# Sarcalumenin (Srl), Rattus norvegicus [F1LWG8]

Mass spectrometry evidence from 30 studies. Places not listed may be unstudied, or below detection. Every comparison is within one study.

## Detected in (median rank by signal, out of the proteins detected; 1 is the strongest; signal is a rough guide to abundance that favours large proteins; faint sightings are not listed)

left atrium [rank 27 of 5600 (1 study)]
right atrium [rank 40 of 5700 (1 study)]
left ventricle [rank 53 of 5400 (1 study)]
right ventricle [rank 60 of 5300 (1 study)]
heart left ventricle [rank 110 of 3300 (5 studies, 77 to 190)]
plantaris muscle [rank 63 of 1100 (1 study)]
heart [rank 120 of 3200 (10 studies, middle half 100 to 150)]
skeletal muscle [rank 130 of 3400 (1 study)]
atrial cardiomyocytes [rank 160 of 4400 (1 study)]
tibialis anterior muscle [rank 68 of 640 (1 study)]
cardiomyocytes [rank 240 of 4200 (2 studies, 80 to 400)]
cardiomyocyte-neuron co-culture [rank 220 of 2500 (1 study)]
primitive heart tube [rank 900 of 7100 (1 study)]
cardiac fibroblasts [rank 570 of 2800 (1 study)]
cochlea [rank 750 of 2000 (1 study)]
lung [rank 2400 of 7600 (2 studies, 2000 to 2800)]

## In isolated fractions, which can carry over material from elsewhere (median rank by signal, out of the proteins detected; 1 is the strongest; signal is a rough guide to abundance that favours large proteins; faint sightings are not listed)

right ventricle, mitochondria [rank 140 of 2500 (1 study)]
heart, mitochondria [rank 89 of 790 (1 study)]

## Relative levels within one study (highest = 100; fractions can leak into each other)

skeletal muscle 100, testis 5, lung 2

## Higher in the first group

membrane-enriched fraction of rat L6 myoblast cell line differentiated into myotubes; 1 day of differentiation vs undifferentiated myoblasts: 2.9-fold (n=3)
membrane-enriched fraction of rat L6 myoblast cell line differentiated into myotubes; 3 days of differentiation vs undifferentiated myoblasts: 2.3-fold (n=3)
membrane-enriched fraction of rat L6 myoblast cell line differentiated into myotubes; 7-day myotubes vs undifferentiated myoblasts: 2.9-fold (n=3)

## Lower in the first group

heart tissue of rats; myocardial infarction vs sham operation, 15 days after operation: 1.5-fold (n=3)

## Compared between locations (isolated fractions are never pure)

Rattus norvegicus; cardiac fibroblasts vs cardiomyocytes: 8-fold lower (n=3)

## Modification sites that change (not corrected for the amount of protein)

S331 phosphorylation (F1LWG8): differentiated rat L6 myotubes; hyperosmotic stress vs untreated: 3.1-fold higher (n=3)